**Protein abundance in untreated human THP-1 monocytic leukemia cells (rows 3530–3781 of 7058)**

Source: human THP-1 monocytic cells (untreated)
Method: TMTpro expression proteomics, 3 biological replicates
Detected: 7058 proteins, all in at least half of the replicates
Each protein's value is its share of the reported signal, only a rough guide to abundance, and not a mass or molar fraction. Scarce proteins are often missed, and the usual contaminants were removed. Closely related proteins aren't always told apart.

| symbol | protein name | abundance (ppm) |
| --- | --- | --- |
| HIP1R | Huntingtin-interacting protein 1-related protein | 14 |
| RILPL2 | RILP-like protein 2 | 14 |
| TRIM14 | Tripartite motif-containing protein 14 | 14 |
| NOL12 | Nucleolar protein 12 | 14 |
| COMMD6 | COMM domain-containing protein 6 | 14 |
| CALCOCO2 | Calcium-binding and coiled-coil domain-containing protein 2 | 14 |
| ATPAF1 | ATP synthase mitochondrial F1 complex assembly factor 1 | 14 |
| TRPS1 | Zinc finger transcription factor Trps1 | 14 |
| ANKRD28 | Serine/threonine-protein phosphatase 6 regulatory ankyrin repeat subunit A | 14 |
| DLG1 | Disks large homolog 1 | 14 |
| PEX14 | Peroxisomal membrane protein PEX14 | 14 |
| CCDC51 | Mitochondrial potassium channel | 14 |
| DHODH | Dihydroorotate dehydrogenase (quinone), mitochondrial | 14 |
| TSG101 | Tumor susceptibility gene 101 protein | 14 |
| SURF4 | Surfeit locus protein 4 | 14 |
| DHRS9 | Dehydrogenase/reductase SDR family member 9 | 14 |
| ATP2C1 | Calcium-transporting ATPase type 2C member 1 | 14 |
| VMP1 | Vacuole membrane protein 1 | 14 |
| RBM5 | RNA-binding protein 5 | 14 |
| GGA2 | ADP-ribosylation factor-binding protein GGA2 | 14 |
| MFN2 | Mitofusin-2 | 14 |
| BAP1 | Ubiquitin carboxyl-terminal hydrolase BAP1 | 14 |
| WASHC4 | WASH complex subunit 4 | 14 |
| CREBBP | CREB-binding protein | 14 |
| WARS2 | Tryptophan--tRNA ligase, mitochondrial | 14 |
| MRPL21 | Large ribosomal subunit protein bL21m | 14 |
| ZFYVE16 | Zinc finger FYVE domain-containing protein 16 | 14 |
| CACTIN | Splicing factor Cactin | 14 |
| RXRA | Retinoic acid receptor RXR-alpha | 14 |
| RBCK1 | RanBP-type and C3HC4-type zinc finger-containing protein 1 | 14 |
| TACO1 | Translational activator of cytochrome c oxidase 1 | 14 |
| KIF13B | Kinesin-like protein KIF13B | 14 |
| MSI2 | RNA-binding protein Musashi homolog 2 | 14 |
| IFIT2 | Interferon-induced protein with tetratricopeptide repeats 2 | 14 |
| HMGCR | 3-hydroxy-3-methylglutaryl-coenzyme A reductase | 14 |
| BASP1 | Brain acid soluble protein 1 | 14 |
| MPRIP | Myosin phosphatase Rho-interacting protein | 14 |
| HIGD1A | HIG1 domain family member 1A, mitochondrial | 14 |
| GIPC3 | PDZ domain-containing protein GIPC3 | 14 |
| GNA13 | Guanine nucleotide-binding protein subunit alpha-13 | 14 |
| GTSE1 | G2 and S phase-expressed protein 1 | 14 |
| MTFR2 | Mitochondrial fission regulator 2 | 14 |
| PSD4 | PH and SEC7 domain-containing protein 4 | 14 |
| STBD1 | Starch-binding domain-containing protein 1 | 14 |
| CDK7 | Cyclin-dependent kinase 7 | 14 |
| TAOK1 | Serine/threonine-protein kinase TAO1 | 14 |
| DHCR24 | Delta(24)-sterol reductase | 14 |
| UBR1 | E3 ubiquitin-protein ligase UBR1 | 14 |
| PSMF1 | Proteasome inhibitor PI31 subunit | 14 |
| PTPN2 | Tyrosine-protein phosphatase non-receptor type 2 | 14 |
| RDH13 | Retinol dehydrogenase 13 | 14 |
| SMG8 | Nonsense-mediated mRNA decay factor SMG8 | 14 |
| TSPYL1 | Testis-specific Y-encoded-like protein 1 | 14 |
| DCP1A | mRNA-decapping enzyme 1A | 14 |
| LAMP2 | Lysosome-associated membrane glycoprotein 2 | 14 |
| USE1 | Vesicle transport protein USE1 | 13 |
| STRN4 | Striatin-4 | 13 |
| BARD1 | BRCA1-associated RING domain protein 1 | 13 |
| GNL3L | Guanine nucleotide-binding protein-like 3-like protein | 13 |
| SLC25A13 | Electrogenic aspartate/glutamate antiporter SLC25A13, mitochondrial | 13 |
| MRPL14 | Large ribosomal subunit protein uL14m | 13 |
| MEFV | Pyrin | 13 |
| MTMR9 | Myotubularin-related protein 9 | 13 |
| ZCRB1 | Zinc finger CCHC-type and RNA-binding motif-containing protein 1 | 13 |
| RPF1 | Ribosome production factor 1 | 13 |
| FAM32A | Protein FAM32A | 13 |
| S100A10 | Protein S100-A10 | 13 |
| GPATCH1 | G patch domain-containing protein 1 | 13 |
| MIS18A | Protein Mis18-alpha | 13 |
| INTS14 | Integrator complex subunit 14 | 13 |
| SLPI | Antileukoproteinase | 13 |
| MBD2 | Methyl-CpG-binding domain protein 2 | 13 |
| GTPBP10 | GTP-binding protein 10 | 13 |
| CC2D1A | Coiled-coil and C2 domain-containing protein 1A | 13 |
| SCML2 | Sex comb on midleg-like protein 2 | 13 |
| UNG | Uracil-DNA glycosylase | 13 |
| RCN2 | Reticulocalbin-2 | 13 |
| HYI | Putative hydroxypyruvate isomerase | 13 |
| DAGLB | Diacylglycerol lipase-beta | 13 |
| TRIM56 | E3 ubiquitin-protein ligase TRIM56 | 13 |
| CACUL1 | CDK2-associated and cullin domain-containing protein 1 | 13 |
| CFL2 | Cofilin-2 | 13 |
| VPS35L | VPS35 endosomal protein-sorting factor-like | 13 |
| RAP2B | Ras-related protein Rap-2b | 13 |
| TIMMDC1 | Complex I assembly factor TIMMDC1, mitochondrial | 13 |
| BLVRB | Flavin reductase (NADPH) | 13 |
| LACTB | Serine beta-lactamase-like protein LACTB, mitochondrial | 13 |
| RIOK1 | Serine/threonine-protein kinase RIO1 | 13 |
| UQCC2 | Ubiquinol-cytochrome c reductase complex assembly factor 2 | 13 |
| TCF12 | Transcription factor 12 | 13 |
| BRD8 | Bromodomain-containing protein 8 | 13 |
| TRIM38 | E3 ubiquitin-protein ligase TRIM38 | 13 |
| RIGI | Antiviral innate immune response receptor RIG-I | 13 |
| FDXR | NADPH:adrenodoxin oxidoreductase, mitochondrial | 13 |
| CUSTOS | Protein CUSTOS | 13 |
| BUB1 | Mitotic checkpoint serine/threonine-protein kinase BUB1 | 13 |
| GPR107 | Protein GPR107 | 13 |
| FCHSD2 | F-BAR and double SH3 domains protein 2 | 13 |
| MKRN2 | E3 ubiquitin-protein ligase makorin-2 | 13 |
| LGALS8 | Galectin-8 | 13 |
| APOOL | MICOS complex subunit MIC27 | 13 |
| PCTP | Phosphatidylcholine transfer protein | 13 |
| MAEA | E3 ubiquitin-protein transferase MAEA | 13 |
| URI1 | Unconventional prefoldin RPB5 interactor 1 | 13 |
| AGPAT2 | 1-acyl-sn-glycerol-3-phosphate acyltransferase beta | 13 |
| SLC39A7 | Zinc transporter SLC39A7 | 13 |
| RXRB | Retinoic acid receptor RXR-beta | 13 |
| CHTF18 | Chromosome transmission fidelity protein 18 homolog | 13 |
| EXOC3 | Exocyst complex component 3 | 13 |
| OCRL | Inositol polyphosphate 5-phosphatase OCRL | 13 |
| VPS16 | Vacuolar protein sorting-associated protein 16 homolog | 13 |
| ELL | RNA polymerase II elongation factor ELL | 13 |
| BANF1 | Barrier-to-autointegration factor | 13 |
| LYST | Lysosomal-trafficking regulator | 13 |
| NDUFS4 | NADH dehydrogenase [ubiquinone] iron-sulfur protein 4, mitochondrial | 13 |
| OPLAH | 5-oxoprolinase | 13 |
| TSSC4 | U5 small nuclear ribonucleoprotein TSSC4 | 13 |
| GOLPH3L | Golgi phosphoprotein 3-like | 13 |
| PGGT1B | Geranylgeranyl transferase type-1 subunit beta | 13 |
| DGUOK | Deoxyguanosine kinase, mitochondrial | 13 |
| CNOT10 | CCR4-NOT transcription complex subunit 10 | 13 |
| EXOC8 | Exocyst complex component 8 | 13 |
| NPAT | Protein NPAT | 13 |
| NT5C2 | Cytosolic purine 5'-nucleotidase | 13 |
| TDP1 | Tyrosyl-DNA phosphodiesterase 1 | 13 |
| UVRAG | UV radiation resistance-associated gene protein | 13 |
| RPP38 | Ribonuclease P protein subunit p38 | 13 |
| PCBD2 | Pterin-4-alpha-carbinolamine dehydratase 2 | 13 |
| DNAJB6 | DnaJ homolog subfamily B member 6 | 13 |
| BCKDHB | 2-oxoisovalerate dehydrogenase subunit beta, mitochondrial | 13 |
| KIF18B | Kinesin-like protein KIF18B | 13 |
| GPN1 | GPN-loop GTPase 1 | 13 |
| MECR | Enoyl-[acyl-carrier-protein] reductase, mitochondrial | 13 |
| VPS37A | Vacuolar protein sorting-associated protein 37A | 13 |
| GZF1 | GDNF-inducible zinc finger protein 1 | 13 |
| CTNNB1 | Catenin beta-1 | 13 |
| RSBN1 | Lysine-specific demethylase 9 | 13 |
| RNASEL | 2-5A-dependent ribonuclease | 13 |
| ASAP1 | Arf-GAP with SH3 domain, ANK repeat and PH domain-containing protein 1 | 13 |
| WDR81 | WD repeat-containing protein 81 | 13 |
| TUT4 | Terminal uridylyltransferase 4 | 13 |
| MYADM | Myeloid-associated differentiation marker | 13 |
| CD151 | CD151 antigen | 13 |
| AKT2 | RAC-beta serine/threonine-protein kinase | 13 |
| L3HYPDH | Trans-3-hydroxy-L-proline dehydratase | 13 |
| MTX2 | Metaxin-2 | 13 |
| MSTO1 | Protein misato homolog 1 | 13 |
| SQLE | Squalene monooxygenase | 13 |
| GATD1 | Glutamine amidotransferase-like class 1 domain-containing protein 1 | 12 |
| DUS1L | tRNA-dihydrouridine(16/17) synthase [NAD(P)(+)]-like | 12 |
| KDSR | 3-ketodihydrosphingosine reductase | 12 |
| SPOUT1 | 28S rRNA (uridine-N(3))-methyltransferase | 12 |
| HERC4 | Probable E3 ubiquitin-protein ligase HERC4 | 12 |
| ARID4B | AT-rich interactive domain-containing protein 4B | 12 |
| ANKRD44 | Serine/threonine-protein phosphatase 6 regulatory ankyrin repeat subunit B | 12 |
| TRIM59 | Tripartite motif-containing protein 59 | 12 |
| H2BC18 | Histone H2B type 2-F | 12 |
| PLBD2 | Putative phospholipase B-like 2 | 12 |
| RRP8 | Ribosomal RNA-processing protein 8 | 12 |
| EXOC7 | Exocyst complex component 7 | 12 |
| WBP1 | WW domain-binding protein 1 | 12 |
| ODF2 | Outer dense fiber protein 2 | 12 |
| HS1BP3 | HCLS1-binding protein 3 | 12 |
| FHL2 | Four and a half LIM domains protein 2 | 12 |
| UHRF2 | E3 ubiquitin-protein ligase UHRF2 | 12 |
| POTEJ | POTE ankyrin domain family member J | 12 |
| ACBD5 | Acyl-CoA-binding domain-containing protein 5 | 12 |
| GFM2 | Ribosome-releasing factor 2, mitochondrial | 12 |
| SEMG1 | Semenogelin-1 | 12 |
| MEAK7 | MTOR-associated protein MEAK7 | 12 |
| ABCB10 | ATP-binding cassette sub-family B member 10, mitochondrial | 12 |
| FAM111A | Serine protease FAM111A | 12 |
| COA6 | Cytochrome c oxidase assembly factor 6 homolog | 12 |
| LSS | Lanosterol synthase | 12 |
| TTC5 | Tetratricopeptide repeat protein 5 | 12 |
| EDEM3 | ER degradation-enhancing alpha-mannosidase-like protein 3 | 12 |
| RCL1 | RNA 3'-terminal phosphate cyclase-like protein | 12 |
| PPP4R1 | Serine/threonine-protein phosphatase 4 regulatory subunit 1 | 12 |
| CCDC91 | Coiled-coil domain-containing protein 91 | 12 |
| SLC27A2 | Long-chain fatty acid transport protein 2 | 12 |
| PPP1R14B | Protein phosphatase 1 regulatory subunit 14B | 12 |
| LOC102724159 | Uncharacterized protein | 12 |
| IRF3 | Interferon regulatory factor 3 | 12 |
| ACSL5 | Long-chain-fatty-acid--CoA ligase 5 | 12 |
| INTS1 | Integrator complex subunit 1 | 12 |
| FNBP4 | Formin-binding protein 4 | 12 |
| MTCL2 | Microtubule cross-linking factor 2 | 12 |
| NT5C | 5'(3')-deoxyribonucleotidase, cytosolic type | 12 |
| ESS2 | Splicing factor ESS-2 homolog | 12 |
| HAUS4 | HAUS augmin-like complex subunit 4 | 12 |
| PLK1 | Serine/threonine-protein kinase PLK1 | 12 |
| ASAH1 | Acid ceramidase | 12 |
| TRMT11 | tRNA (guanine(10)-N(2))-methyltransferase TRMT11 | 12 |
| ELOA | Elongin-A | 12 |
| ELMO2 | Engulfment and cell motility protein 2 | 12 |
| DNAJC17 | DnaJ homolog subfamily C member 17 | 12 |
| ERLEC1 | Endoplasmic reticulum lectin 1 | 12 |
| IRAG2 | Inositol 1,4,5-triphosphate receptor associated 2 | 12 |
| MAPK3 | Mitogen-activated protein kinase 3 | 12 |
| BBS1 | BBSome complex member BBS1 | 12 |
| DDX60 | Probable ATP-dependent RNA helicase DDX60 | 12 |
| CBX8 | Chromobox protein homolog 8 | 12 |
| ATP2B1 | Plasma membrane calcium-transporting ATPase 1 | 12 |
| MCU | Calcium uniporter protein, mitochondrial | 12 |
| MTOR | Serine/threonine-protein kinase mTOR | 12 |
| RIPK1 | Receptor-interacting serine/threonine-protein kinase 1 | 12 |
| CHKB | Choline/ethanolamine kinase | 12 |
| MBD4 | Methyl-CpG-binding domain protein 4 | 12 |
| WDR41 | WD repeat-containing protein 41 | 12 |
| CLSPN | Claspin | 12 |
| POLE4 | DNA polymerase epsilon subunit 4 | 12 |
| CASP8 | Caspase-8 | 12 |
| VKORC1L1 | Vitamin K epoxide reductase complex subunit 1-like protein 1 | 12 |
| FAM83G | Protein FAM83G | 12 |
| ZNF687 | Zinc finger protein 687 | 12 |
| POLR1F | DNA-directed RNA polymerase I subunit RPA43 | 12 |
| SURF2 | Surfeit locus protein 2 | 12 |
| SLC38A10 | Solute carrier family 38 member 10 | 12 |
| ERMP1 | Endoplasmic reticulum metallopeptidase 1 | 12 |
| KLHDC4 | Kelch domain-containing protein 4 | 12 |
| ARID3A | AT-rich interactive domain-containing protein 3A | 12 |
| RASA3 | Ras GTPase-activating protein 3 | 12 |
| ARPC1A | Actin-related protein 2/3 complex subunit 1A | 12 |
| PSTPIP2 | Proline-serine-threonine phosphatase-interacting protein 2 | 12 |
| FES | Tyrosine-protein kinase Fes/Fps | 12 |
| NUDT16 | U8 snoRNA-decapping enzyme | 12 |
| GATB | Glutamyl-tRNA(Gln) amidotransferase subunit B, mitochondrial | 12 |
| UCHL3 | Ubiquitin carboxyl-terminal hydrolase isozyme L3 | 12 |
| C11orf98 | Uncharacterized protein C11orf98 | 12 |
| SERPINB6 | Serpin B6 | 12 |
| NAXD | ATP-dependent (S)-NAD(P)H-hydrate dehydratase | 12 |
| FBXO9 | F-box only protein 9 | 12 |
| PRDM10 | PR domain zinc finger protein 10 | 12 |
| SEC23A | Protein transport protein Sec23A | 12 |
| SAMD1 | Sterile alpha motif domain-containing protein 1 | 12 |
| PRPF39 | Pre-mRNA-processing factor 39 | 12 |
| KIT | Mast/stem cell growth factor receptor Kit | 12 |
| HEATR5B | HEAT repeat-containing protein 5B | 12 |
| BUD23 | 18S rRNA (guanine-N(7))-methyltransferase | 12 |
| SMG9 | Nonsense-mediated mRNA decay factor SMG9 | 11 |
| ZNRD2 | Protein ZNRD2 | 11 |
| BLTP3B | Bridge-like lipid transfer protein family member 3B | 11 |
| TRMT5 | tRNA (guanine(37)-N(1))-methyltransferase | 11 |
| RFK | Riboflavin kinase | 11 |
| ARHGAP27 | Rho GTPase-activating protein 27 | 11 |
| TFEB | Transcription factor EB | 11 |
| TBCD | Tubulin-specific chaperone D | 11 |
| PLA2G15 | Lysosomal phospholipase A and acyltransferase | 11 |
| NEPRO | Nucleolus and neural progenitor protein | 11 |
| ORC3 | Origin recognition complex subunit 3 | 11 |
| WDR18 | WD repeat-containing protein 18 | 11 |
| RIMOC1 | RAB7A-interacting MON1-CCZ1 complex subunit 1 | 11 |